== EVPL (Envoplakin), Sus scrofa ==

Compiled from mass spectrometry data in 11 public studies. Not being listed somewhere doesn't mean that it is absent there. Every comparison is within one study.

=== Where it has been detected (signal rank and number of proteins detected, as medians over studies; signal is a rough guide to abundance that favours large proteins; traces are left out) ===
* bladder urothelium; rank 44 of 490 (1 study)
* endometrium; rank 860 of 5100 (1 study)
* anterior pituitary cells; rank 1000 of 6400 (1 study)
* lung lower lobe; rank 790 of 3200 (1 study)
* lung; rank 770 of 2800 (2 studies, 360 to 1200)
* IPEC-J2 cells; rank 720 of 2000 (1 study)
* lung upper lobe; rank 860 of 2900 (1 study)
* lung; rank 1100 of 4200 (2 studies, 190 to 2000)
* IPEC-J2 cells (Sus scrofa with Salmonella enterica); rank 780 of 2100 (1 study)
* pancreatic ductal organoids; rank 1600 of 8300 (1 study)

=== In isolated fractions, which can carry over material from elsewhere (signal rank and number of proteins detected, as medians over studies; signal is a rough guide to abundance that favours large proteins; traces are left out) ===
* breast, decellularized extracellular matrix; rank 300 of 1300 (1 study)